== Glycine max GLYMA_03G050100 (Ferritin) ==

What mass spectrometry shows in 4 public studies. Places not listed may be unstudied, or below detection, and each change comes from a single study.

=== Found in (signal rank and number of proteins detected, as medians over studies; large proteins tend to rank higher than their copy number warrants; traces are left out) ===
leaf  #53 of 4500 (2 studies, 17 to 89)
tempeh (microbial community with Glycine max)  #210 of 1100 (1 study)
tofu  #310 of 1300 (1 study)
miso (microbial community with Glycine max)  #650 of 1200 (1 study)

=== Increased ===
leaves of soybean plants (Glycine max); Tetranychus urticae infestation (21 days) vs not infested: 14x (n=3)

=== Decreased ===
first trifoliate leaves of soybean (Williams 82) seedlings grown hydroponically; low phosphate vs high phosphate: 6.7x (n=3)